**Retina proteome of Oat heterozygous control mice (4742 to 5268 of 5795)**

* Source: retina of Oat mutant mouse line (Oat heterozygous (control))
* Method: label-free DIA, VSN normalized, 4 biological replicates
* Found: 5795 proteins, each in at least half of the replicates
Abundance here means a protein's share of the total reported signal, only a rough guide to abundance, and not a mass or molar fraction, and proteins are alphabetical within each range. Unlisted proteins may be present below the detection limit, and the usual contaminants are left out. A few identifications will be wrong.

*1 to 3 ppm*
gene name	protein name
4931406P16Rik	RIKEN cDNA 4931406P16 gene
Aamp	Angio-associated migratory protein
Aar2	Protein AAR2 homolog
Abca5	Cholesterol transporter ABCA5
Abhd4	(Lyso)-N-acylphosphatidylethanolamine lipase
Abraxas2	BRISC complex subunit Abraxas 2
Acad10	Acyl-CoA dehydrogenase family member 10
Acap2	Arf-GAP with coiled-coil, ANK repeat and PH domain-containing protein 2
Acsf3	Malonate--CoA ligase ACSF3, mitochondrial
Afap1	Actin filament-associated protein 1
Agpat4	1-acyl-sn-glycerol-3-phosphate acyltransferase delta
Ak4	Adenylate kinase 4, mitochondrial
Aldoart1	Fructose-bisphosphate aldolase
Alg11	GDP-Man:Man(3)GlcNAc(2)-PP-Dol alpha-1,2-mannosyltransferase
Alg9	Alpha-1,2-mannosyltransferase ALG9
Ankrd12	Ankyrin repeat domain 12
Ankrd13a	Ankyrin repeat domain-containing protein 13A
Ankrd33b	Ankyrin repeat domain-containing protein 33B
Ankrd40	Ankyrin repeat domain-containing protein 40
Ankrd52	Serine/threonine-protein phosphatase 6 regulatory ankyrin repeat subunit C
Ano10	Anoctamin-10
Ano6	Anoctamin-6
Ano8	Anoctamin-8
Anxa4	Annexin A4
Ap4b1	AP-4 complex subunit beta-1
Ap4s1	AP-4 complex subunit sigma-1
Aph1a	Gamma-secretase subunit APH-1A
Arb2a	Cotranscriptional regulator ARB2A
Arhgap12	Rho GTPase-activating protein 12
Arhgap17	Rho GTPase-activating protein 17
Arhgap18	Rho GTPase-activating protein 18
Arhgap21	Rho GTPase-activating protein 21
Arr3	Arrestin-C
Asic4	Acid-sensing ion channel 4
Astn2	Astrotactin-2
Atg4b	Cysteine protease ATG4B
Atp6v0a2	V-type proton ATPase 116 kDa subunit a 2
Atpaf1	ATP synthase mitochondrial F1 complex assembly factor 1
B4gat1	Beta-1,4-glucuronyltransferase 1
Babam1	BRISC and BRCA1-A complex member 1
Baiap2	BAR/IMD domain-containing adapter protein 2
Bcl7c	B-cell CLL/lymphoma 7 protein family member C
Bclaf3	BCLAF1 and THRAP3 family member 3
Bid	BH3-interacting domain death agonist
Birc2	Baculoviral IAP repeat-containing protein 2
Bloc1s1	Biogenesis of lysosome-related organelles complex 1 subunit 1
Bnip3	BCL2/adenovirus E1B 19 kDa protein-interacting protein 3
Braf	Serine/threonine-protein kinase B-raf
Brca2	Breast cancer type 2 susceptibility protein homolog
Cacnb2	Voltage-dependent L-type calcium channel subunit beta-2
Cacng2	Voltage-dependent calcium channel gamma-2 subunit
Camkk1	Calcium/calmodulin-dependent protein kinase kinase 1
Capn1	Calpain-1 catalytic subunit
Carmil2	Capping protein, Arp2/3 and myosin-I linker protein 2
Carmil3	Capping protein, Arp2/3 and myosin-I linker protein 3
Cars2	Probable cysteine--tRNA ligase, mitochondrial
Casp7	Caspase-7
Cbarp	Voltage-dependent calcium channel beta subunit-associated regulatory protein
Cbl	E3 ubiquitin-protein ligase CBL
Cbll1	E3 ubiquitin-protein ligase Hakai
Cbx1	Chromobox protein homolog 1
Ccdc12	Coiled-coil domain-containing protein 12
Ccdc134	Coiled-coil domain-containing protein 134
Ccdc141	Coiled-coil domain-containing protein 141
Ccnt2	Cyclin-T2
Cd276	CD276 antigen
Cdh4	Cadherin-4
Cdk14	Cyclin-dependent kinase 14
Cdkal1	Threonylcarbamoyladenosine tRNA methylthiotransferase
Cecr2	Chromatin remodeling regulator CECR2
Celf4	CUGBP Elav-like family member 4
Celf6	CUGBP Elav-like family member 6
Cep120	Centrosomal protein of 120 kDa
Cfap298	Cilia- and flagella-associated protein 298
Cfap410	Cilia- and flagella-associated protein 410
Cfl2	Cofilin-2
Cgn	Cingulin
Cgnl1	Cingulin-like protein 1
Chm	Rab proteins geranylgeranyltransferase component A 1
Chrnb2	Neuronal acetylcholine receptor subunit beta-2
Clcn4	H(+)/Cl(-) exchange transporter 4
Clpb	Mitochondrial disaggregase
Cnot6	CCR4-NOT transcription complex subunit 6
Cntn4	Contactin-4
Cog8	Conserved oligomeric Golgi complex subunit 8
Colgalt2	Procollagen galactosyltransferase 2
Coq5	2-methoxy-6-polyprenyl-1,4-benzoquinol methylase, mitochondrial
Cox15	Heme A synthase COX15
Cox6a1	Cytochrome c oxidase subunit 6A1, mitochondrial
Cracd	Capping protein-inhibiting regulator of actin dynamics
Crybb1	Beta-crystallin B1
Cryga	Gamma-crystallin A
Cspg4	Chondroitin sulfate proteoglycan 4
Cyb5r1	NADH-cytochrome b5 reductase 1
Cyth2	Cytohesin-2
Daam1	Disheveled-associated activator of morphogenesis 1
Dag1	Dystroglycan 1
Dagla	Diacylglycerol lipase-alpha
Dchs1	Protocadherin-16
Ddx51	ATP-dependent RNA helicase DDX51
Ddx52	Probable ATP-dependent RNA helicase DDX52
Diras1	GTP-binding protein Di-Ras1
Disp2	Protein dispatched homolog 2
Dlgap3	Disks large-associated protein 3
Dmtn	Dematin
Dnajb14	DnaJ homolog subfamily B member 14
Dnajc16	DnaJ homolog subfamily C member 16
Dnajc27	DnaJ homolog subfamily C member 27
Dock1	Dedicator of cytokinesis protein 1
Dph2	2-(3-amino-3-carboxypropyl)histidine synthase subunit 2
Dpp10	Inactive dipeptidyl peptidase 10
Dtna	Dystrobrevin alpha
Dyrk1b	Dual specificity tyrosine-phosphorylation-regulated kinase 1B
Dzip3	E3 ubiquitin-protein ligase DZIP3
Ecd	Protein ecdysoneless homolog
Edrf1	Erythroid differentiation-related factor 1
Eif4enif1	Eukaryotic translation initiation factor 4E transporter
Elfn2	Protein phosphatase 1 regulatory subunit 29
Elmsan1	ELM2 and Myb/SANT-like domain-containing 1
Elovl2	Very long chain fatty acid elongase 2
Emb	Embigin
Eogt	EGF domain-specific O-linked N-acetylglucosamine transferase
Epdr1	Mammalian ependymin-related protein 1
Etv6	Transcription factor ETV6
Exoc5	Exocyst complex component 5
Exoc6	Exocyst complex component 6
Faah	Fatty-acid amide hydrolase 1
Fam20b	Glycosaminoglycan xylosylkinase
Fam234b	Protein FAM234B
Farp2	FERM, ARHGEF and pleckstrin domain-containing protein 2
Fbxo11	F-box only protein 11
Fbxo21	F-box only protein 21
Fbxo4	F-box only protein 4
Fbxw9	F-box and WD-40 domain protein 9
Fcho2	F-BAR domain only protein 2
Fdft1	Squalene synthase
Fem1b	Protein fem-1 homolog B
Fer	Tyrosine-protein kinase Fer
Fgfr1op2	FGFR1 oncogene partner 2 homolog
Fgg	Fibrinogen gamma chain
Fhod3	FH1/FH2 domain-containing protein 3
Flcn	Folliculin
Foxk2	Forkhead box protein K2
Ftsj3	pre-rRNA 2'-O-ribose RNA methyltransferase FTSJ3
Gabra1	Gamma-aminobutyric acid receptor subunit alpha-1
Gcat	2-amino-3-ketobutyrate coenzyme A ligase, mitochondrial
Gcfc2	Intron Large complex component GCFC2
Gdpd5	Glycerophosphodiester phosphodiesterase domain-containing protein 5
Gfm2	Ribosome-releasing factor 2, mitochondrial
Ghdc	GH3 domain-containing protein
Gjd2	Gap junction delta-2 protein
Gkap1	G kinase-anchoring protein 1
Gla	Alpha-galactosidase A
Glcci1	Glucocorticoid-induced transcript 1 protein
Glrb	Glycine receptor subunit beta
Gmeb1	Glucocorticoid modulatory element-binding protein 1
Gorasp1	Golgi reassembly-stacking protein 1
Gosr1	Golgi SNAP receptor complex member 1
Gpam	Glycerol-3-phosphate acyltransferase 1, mitochondrial
Gpat4	Glycerol-3-phosphate acyltransferase 4
Gpatch8	G patch domain-containing protein 8
Gpcpd1	Glycerophosphocholine phosphodiesterase GPCPD1
Gpr179	G-protein coupled receptor 179
Gprasp2	G-protein coupled receptor-associated sorting protein 2
Gpsm2	G-protein-signaling modulator 2
Grik2	Glutamate receptor ionotropic, kainate 2
Grm2	Metabotropic glutamate receptor 2
Grm3	Metabotropic glutamate receptor 3
Grtp1	Growth hormone-regulated TBC protein 1
Gtf2h4	General transcription factor IIH subunit 4
Gucy2f	Retinal guanylyl cyclase 2
Guf1	Translation factor Guf1, mitochondrial
Gusb	Beta-glucuronidase
Habp4	Intracellular hyaluronan-binding protein 4
Haghl	Hydroxyacylglutathione hydrolase-like protein
Hdac5	Histone deacetylase 5
Hdhd5	Haloacid dehalogenase-like hydrolase domain-containing 5
Heatr5a	HEAT repeat-containing protein 5A
Heatr6	HEAT repeat-containing protein 6
Hemk2	Methyltransferase HEMK2
Hexd	Hexosaminidase D
Hmbox1	Homeobox-containing protein 1
Homer3	Homer protein homolog 3
Hycc2	Hyccin 2
Ikbip	Inhibitor of nuclear factor kappa-B kinase-interacting protein
Inf2	Inverted formin-2
Ino80	Chromatin-remodeling ATPase INO80
Ino80c	INO80 complex subunit C
Inppl1	Phosphatidylinositol 3,4,5-trisphosphate 5-phosphatase 2
Ints8	Integrator complex subunit 8
Itgb5	Integrin beta-5
Itm2b	Integral membrane protein 2B
Jak1	Tyrosine-protein kinase JAK1
Jmjd7	Bifunctional peptidase and (3S)-lysyl hydroxylase Jmjd7
Katnal1	Katanin p60 ATPase-containing subunit A-like 1
Kazn	Kazrin
Kcnab2	Voltage-gated potassium channel subunit beta-2
Kctd10	BTB/POZ domain-containing adapter for CUL3-mediated RhoA degradation protein 3
Kdm3a	Lysine-specific demethylase 3A
Kiaa0319l	Dyslexia-associated protein KIAA0319-like protein
Kiaa1549	UPF0606 protein KIAA1549
Kif5a	Kinesin heavy chain isoform 5A
Klhdc4	Kelch domain-containing protein 4
Klhl9	Kelch-like protein 9
Krit1	Krev interaction trapped protein 1
Kyat3	Kynurenine--oxoglutarate transaminase 3
L2hgdh	L-2-hydroxyglutarate dehydrogenase, mitochondrial
Letm1	Mitochondrial proton/calcium exchanger protein
Letmd1	LETM1 domain-containing protein 1
Lima1	LIM domain and actin-binding protein 1
Lpcat2	Lysophosphatidylcholine acyltransferase 2
Lpp	Lipoma-preferred partner homolog
Lrch3	DISP complex protein LRCH3
Lrp4	Low-density lipoprotein receptor-related protein 4
Lrrc1	Leucine-rich repeat-containing protein 1
Lrrc41	Leucine-rich repeat-containing protein 41
Lrrc8a	Volume-regulated anion channel subunit LRRC8A
Lrrc8d	Volume-regulated anion channel subunit LRRC8D
Maco1	Macoilin
Magee1	Melanoma-associated antigen E1
Manba	Beta-mannosidase
Map3k1	Mitogen-activated protein kinase kinase kinase 1
Marchf6	E3 ubiquitin-protein ligase MARCHF6
Maz	Myc-associated zinc finger protein
Mcmbp	Mini-chromosome maintenance complex-binding protein
Me3	NADP-dependent malic enzyme, mitochondrial
Med12	Mediator of RNA polymerase II transcription subunit 12
Med28	Mediator of RNA polymerase II transcription subunit 28
Med4	Mediator of RNA polymerase II transcription subunit 4
Meis2	Homeobox protein Meis2
Mettl1	tRNA (guanine-N(7)-)-methyltransferase
Mettl26	Methyltransferase-like 26
Mettl9	Protein-L-histidine N-pros-methyltransferase
Mks1	Tectonic-like complex member MKS1
Mlh1	DNA mismatch repair protein Mlh1
Mllt1	Btk-PH-domain binding protein
Mlycd	Malonyl-CoA decarboxylase, mitochondrial
Mospd2	Motile sperm domain-containing protein 2
Mphosph8	M-phase phosphoprotein 8
Mpp3	MAGUK p55 subfamily member 3
Mpped2	Metallophosphoesterase MPPED2
Mre11	Double-strand break repair protein MRE11
Mrpl1	Large ribosomal subunit protein uL1m
Mrpl10	Large ribosomal subunit protein uL10m
Mrpl24	Large ribosomal subunit protein uL24m
Mrpl45	Large ribosomal subunit protein mL45
Mrpl58	Large ribosomal subunit protein mL62
Mrps35	Small ribosomal subunit protein mS35
Mrto4	mRNA turnover protein 4 homolog
Mtif2	Translation initiation factor IF-2, mitochondrial
Mtmr1	Phosphatidylinositol-3-phosphate phosphatase MTMR1
Mtmr14	Phosphatidylinositol-3,5-bisphosphate 3-phosphatase MTMR14
Myl9	Myosin regulatory light polypeptide 9
Mylk	Myosin light chain kinase, smooth muscle
Myo1d	Unconventional myosin-Id
Narf	Nuclear prelamin A recognition factor
Ncapg	Non-SMC condensin I complex, subunit G
Nckipsd	NCK-interacting protein with SH3 domain
Ndc1	Nucleoporin NDC1
Ndufaf1	Complex I intermediate-associated protein 30, mitochondrial
Ndufaf4	NADH dehydrogenase [ubiquinone] 1 alpha subcomplex assembly factor 4
Nfrkb	Nuclear factor related to kappa-B-binding protein
Nkap	NF-kappa-B-activating protein
Nlk	Serine/threonine-protein kinase NLK
Nme7	Nucleoside diphosphate kinase homolog 7
Nphp4	Nephrocystin-4
Nr2f2	COUP transcription factor 2
Nrbp2	Nuclear receptor-binding protein 2
Nsd2	Histone-lysine N-methyltransferase NSD2
Nudt16	U8 snoRNA-decapping enzyme
Nudt9	ADP-ribose pyrophosphatase, mitochondrial
Ociad2	OCIA domain-containing protein 2
Optn	Optineurin
Orc3	Origin recognition complex subunit 3
Osbpl11	Oxysterol-binding protein-related protein 11
P4htm	Transmembrane prolyl 4-hydroxylase
Pan2	PAN2-PAN3 deadenylation complex catalytic subunit Pan2
Paox	Peroxisomal N(1)-acetyl-spermine/spermidine oxidase
Parl	Presenilin-associated rhomboid-like protein, mitochondrial
Parp2	Poly [ADP-ribose] polymerase 2
Patz1	POZ (BTB) and AT hook-containing zinc finger 1
Pck2	Phosphoenolpyruvate carboxykinase [GTP], mitochondrial
Pde2a	cGMP-dependent 3',5'-cyclic phosphodiesterase
Pex11b	Peroxisomal membrane protein 11B
Pex3	Peroxisomal biogenesis factor 3
Phf14	PHD finger protein 14
Phf6	PHD finger protein 6
Phlpp1	PH domain leucine-rich repeat-containing protein phosphatase 1
Pias2	E3 SUMO-protein ligase PIAS2
Pias4	E3 SUMO-protein ligase PIAS4
Pkia	cAMP-dependent protein kinase inhibitor alpha
Pla2g7	Platelet-activating factor acetylhydrolase
Plcl1	Inactive phospholipase C-like protein 1
Plcl2	Inactive phospholipase C-like protein 2
Plcxd3	PI-PLC X domain-containing protein 3
Plekhf2	Pleckstrin homology domain-containing family F member 2
Podxl	Podocalyxin
Poll	DNA polymerase lambda
Polr2d	DNA-directed RNA polymerase II subunit RPB4
Polr2j	DNA-directed RNA polymerase II subunit RPB11
Pomt2	Protein O-mannosyl-transferase 2
Pon2	Serum paraoxonase/arylesterase 2
Pop1	Processing of 1, ribonuclease P/MRP family, (S. cerevisiae)
Ppp4r1	Serine/threonine-protein phosphatase 4 regulatory subunit 1
Prex1	Phosphatidylinositol 3,4,5-trisphosphate-dependent Rac exchanger 1 protein
Prkdc	DNA-dependent protein kinase catalytic subunit
Prmt7	Protein arginine N-methyltransferase 7
Prmt9	Protein arginine N-methyltransferase 9
Prnp	Major prion protein
Prr14	Proline-rich protein 14
Psap	Prosaposin
Ptov1	Prostate tumor-overexpressed gene 1 protein homolog
Ptprn2	Receptor-type tyrosine-protein phosphatase N2
Q8C3W1	Uncharacterized protein C1orf198 homolog
Q9CPS8	Small membrane A-kinase anchor protein
Q9CWU4	UPF0690 protein C1orf52 homolog
R3hcc1	R3H and coiled-coil domain-containing protein 1
Rab11fip2	Rab11 family-interacting protein 2
Rab22a	Ras-related protein Rab-22A
Rab3ip	Rab-3A-interacting protein
Rad54l2	Helicase ARIP4
Rai14	Ankycorbin
Ralgapa1	Ral GTPase-activating protein subunit alpha-1
Ralgps2	Ras-specific guanine nucleotide-releasing factor RalGPS2
Raph1	Ras association (RalGDS/AF-6) and pleckstrin homology domains 1
Rbck1	RanBP-type and C3HC4-type zinc finger-containing protein 1
Rbm12b2	RNA-binding protein 12B-B
Rbm19	Probable RNA-binding protein 19
Rbm34	RNA-binding protein 34
Rbm45	RNA-binding protein 45
Rbsn	Rabenosyn-5
Rc3h2	Roquin-2
Rcl1	RNA 3'-terminal phosphate cyclase-like protein
Rd3	Protein RD3
Reln	Reelin
Repin1	DNA-binding protein REPIN1
Rex1bd	Required for excision 1-B domain-containing protein
Rfx1	MHC class II regulatory factor RFX1
Rgr	RPE-retinal G protein-coupled receptor
Rhbdl3	Rhomboid-related protein 3
Rhog	Rho-related GTP-binding protein RhoG
Rhpn1	Rhophilin-1
Ric1	Guanine nucleotide exchange factor subunit RIC1
Ric8b	Chaperone Ric-8B
Riox1	Ribosomal oxygenase 1
Riox2	Ribosomal oxygenase 2
Rlig1	RNA ligase 1
Rnaseh2a	Ribonuclease H2 subunit A
Rnf123	E3 ubiquitin-protein ligase RNF123
Rnf220	E3 ubiquitin-protein ligase Rnf220
Rnf25	E3 ubiquitin-protein ligase RNF25
Rnpc3	RNA-binding region-containing protein 3
Rpf2	Ribosome production factor 2 homolog
Rpl36a	Large ribosomal subunit protein eL42
Rragb	Ras-related GTP-binding protein B
Rrp12	RRP12-like protein
Sdk2	Protein sidekick-2
Sdr39u1	Epimerase family protein SDR39U1
Sec24d	Sec24-related gene family, member D (S. cerevisiae)
Selenom	Selenoprotein M
Sema4d	Semaphorin-4D
Sema7a	Semaphorin-7A
Sephs2	Selenide, water dikinase 2
Septin10	Septin-10
Serpina1b	Alpha-1-antitrypsin 1-2
Setd7	Histone-lysine N-methyltransferase SETD7
Setdb1	Histone-lysine N-methyltransferase SETDB1
Slc14a1	Urea transporter 1
Slc24a1	Sodium/potassium/calcium exchanger 1
Slc35e1	Solute carrier family 35 member E1
Slc38a1	Sodium-coupled neutral amino acid symporter 1
Slc39a6	Zinc transporter ZIP6
Slc7a6os	Probable RNA polymerase II nuclear localization protein SLC7A6OS
Slc8a2	Sodium/calcium exchanger 2
Slirp	SRA stem-loop-interacting RNA-binding protein, mitochondrial
Slitrk2	SLIT and NTRK-like protein 2
Slx4ip	Protein SLX4IP
Smad4	Mothers against decapentaplegic homolog 4
Smarcad1	SWI/SNF-related matrix-associated actin-dependent regulator of chromatin subfamily A containing DEAD/H box 1
Snip1	Smad nuclear-interacting protein 1
Snrk	SNF-related serine/threonine-protein kinase
Snrpb2	U2 small nuclear ribonucleoprotein B''
Sntb2	Beta-2-syntrophin
Sos1	Son of sevenless homolog 1
Sp3	Transcription factor Sp3
Sparcl1	SPARC-like protein 1
Spata2	Spermatogenesis-associated protein 2
Sphk2	Sphingosine kinase 2
Spock2	Testican-2
Sptbn4	Spectrin beta chain
Srgap1	SLIT-ROBO Rho GTPase-activating protein 1
Stk4	Serine/threonine-protein kinase 4
Strip2	Striatin-interacting proteins 2
Stx4	Syntaxin-4
Stx5	Syntaxin-5
Stxbp5l	Syntaxin-binding protein 5-like
Suox	Sulfite oxidase, mitochondrial
Svil	Supervillin
Syf2	Pre-mRNA-splicing factor SYF2
Syt7	Synaptotagmin-7
Szrd1	SUZ RNA-binding domain-containing
Taf15	TAF15 RNA polymerase II, TATA box binding protein (TBP)-associated factor
Taf5l	TAF5-like RNA polymerase II p300/CBP-associated factor-associated factor 65 kDa subunit 5L
Taf8	Transcription initiation factor TFIID subunit 8
Tatdn3	Putative deoxyribonuclease TATDN3
Tceal1	Transcription elongation factor A protein-like 1
Tcf12	Transcription factor 12
Tcp11	T-complex protein 11
Tdp2	Tyrosyl-DNA phosphodiesterase 2
Tdrd3	Tudor domain-containing protein 3
Tet2	Methylcytosine dioxygenase TET2
Tex264	Testis-expressed protein 264 homolog
Tgfbrap1	Transforming growth factor-beta receptor-associated protein 1
Tgm2	Protein-glutamine gamma-glutamyltransferase 2
Tgoln1	Trans-Golgi network integral membrane protein 1
Tmed1	Transmembrane emp24 domain-containing protein 1
Tmem168	Transmembrane protein 168
Tmem230	Transmembrane protein 230
Tor1b	Torsin-1B
Tox4	TOX high mobility group box family member 4
Trappc6b	Trafficking protein particle complex subunit 6B
Trim32	E3 ubiquitin-protein ligase TRIM32
Trmt1l	tRNA (guanine(27)-N(2))-dimethyltransferase
Trmt2a	tRNA (uracil-5-)-methyltransferase homolog A
Tsc22d1	TSC22 domain family protein 1
Tsr1	Pre-rRNA-processing protein TSR1 homolog
Tut4	Terminal uridylyltransferase 4
Ube2v1	Ubiquitin-conjugating enzyme E2 variant 1
Ubp1	Upstream-binding protein 1
Ubr2	E3 ubiquitin-protein ligase UBR2
Ubr7	Putative E3 ubiquitin-protein ligase UBR7
Ubxn2a	UBX domain-containing protein 2A
Ulk3	Serine/threonine-protein kinase ULK3
Unc13a	Protein unc-13 homolog A
Uqcc2	Ubiquinol-cytochrome c reductase complex assembly factor 2
Usf2	Upstream stimulatory factor 2
Usp28	Ubiquitin carboxyl-terminal hydrolase 28
Usp30	Ubiquitin carboxyl-terminal hydrolase 30
Usp31	Ubiquitin-specific peptidase 31
Usp32	Ubiquitin carboxyl-terminal hydrolase 32
Usp38	Ubiquitin carboxyl-terminal hydrolase 38
Uvssa	UV-stimulated scaffold protein A
Vav3	Guanine nucleotide exchange factor VAV3
Vhl	von Hippel-Lindau disease tumor suppressor
Vps26c	Vacuolar protein sorting-associated protein 26C
Vps41	Vacuolar protein sorting-associated protein 41 homolog
Wdr19	WD repeat-containing protein 19
Wdr41	WD repeat-containing protein 41
Wdr73	Integrator complex assembly factor WDR73
Wdr81	WD repeat-containing protein 81
Wipi2	WD repeat domain phosphoinositide-interacting protein 2
Yars2	Tyrosine--tRNA ligase, mitochondrial
Yipf5	Protein YIPF5
Ypel5	Protein yippee-like 5
Ythdf2	YTH domain-containing family protein 2
Zc3h13	Zinc finger CCCH domain-containing protein 13
Zc3h6	Zinc finger CCCH domain-containing protein 6
Zcchc17	Zinc finger CCHC domain-containing protein 17
Zdbf2	DBF4-type zinc finger-containing protein 2 homolog
Zfp358	Zinc finger protein 358
Zfp41	Zinc finger protein 41
Zfp866	Zinc finger protein 866
Zfyve1	Zinc finger FYVE domain-containing protein 1
Zfyve27	Protrudin
Zfyve9	Zinc finger FYVE domain-containing protein
Znf318	Zinc finger protein 318
Znf580	Zinc finger protein 580
Znf830	Zinc finger protein 830
Znf865	Zinc finger protein 865
Znfx1	NFX1-type zinc finger-containing protein 1
Znhit6	Box C/D snoRNA protein 1

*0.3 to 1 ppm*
gene	protein
Ankhd1	Ankyrin repeat and KH domain-containing 1
Arhgef1	Rho guanine nucleotide exchange factor 1
Arl13b	ADP-ribosylation factor-like protein 13B
Ascc2	Activating signal cointegrator 1 complex subunit 2
Ascc3	Activating signal cointegrator 1 complex subunit 3
Asic2	Acid-sensing ion channel 2
Banp	Protein BANP
Chga	Chromogranin-A
Col6a1	Collagen alpha-1(VI) chain
Cplx1	Complexin-1
Crtc2	CREB-regulated transcription coactivator 2
Ddx59	Probable ATP-dependent RNA helicase DDX59
Diaph1	Protein diaphanous homolog 1
Dmwd	Dystrophia myotonica WD repeat-containing protein
Drosha	Ribonuclease 3
Fchsd2	F-BAR and double SH3 domains protein 2
Frmpd1	FERM and PDZ domain-containing protein 1
Gabrb2	Gamma-aminobutyric acid receptor subunit beta-2
Gnpnat1	Glucosamine 6-phosphate N-acetyltransferase
Hid1	Protein HID1
Hira	Protein HIRA
Inpp5f	Phosphatidylinositide phosphatase SAC2
Kdm4a	Lysine-specific demethylase 4A
Kmt2e	Inactive histone-lysine N-methyltransferase 2E
Ldah	Lipid droplet-associated hydrolase
Magee2	Melanoma antigen, family E, 2
Mdga2	MAM domain-containing glycosylphosphatidylinositol anchor protein 2
Mga	MAX gene-associated protein
Mrps27	Small ribosomal subunit protein mS27
Mrs2	Magnesium transporter MRS2 homolog, mitochondrial
mt-Nd2	NADH-ubiquinone oxidoreductase chain 2
N4bp1	NEDD4-binding protein 1
Naaa	N-acylethanolamine-hydrolyzing acid amidase
Nf2	Merlin
Nop10	H/ACA ribonucleoprotein complex subunit 3
Npr2	Atrial natriuretic peptide receptor 2
Ogfod1	Prolyl 3-hydroxylase OGFOD1
Pawr	PRKC apoptosis WT1 regulator protein
Pdcd2	Programmed cell death protein 2
Plekha2	Pleckstrin homology domain-containing family A member 2
Prmt8	Protein arginine N-methyltransferase 8
Q91WD4	UPF0415 protein C7orf25 homolog
Rbm28	RNA-binding protein 28
Rnasel	2-5A-dependent ribonuclease
Rrp36	Ribosomal RNA processing protein 36 homolog
Sema4b	Semaphorin-4B
Serpinc1	Antithrombin-III
Slc23a2	Solute carrier family 23 member 2
Srd5a3	Polyprenal reductase
Srp19	Signal recognition particle 19 kDa protein
Tbc1d5	TBC1 domain family member 5
Tenm4	Teneurin-4
Tmem59	Transmembrane protein 59
Wdr83	WD repeat domain-containing protein 83
Znf618	Zinc finger protein 618
Znf687	Zinc finger protein 687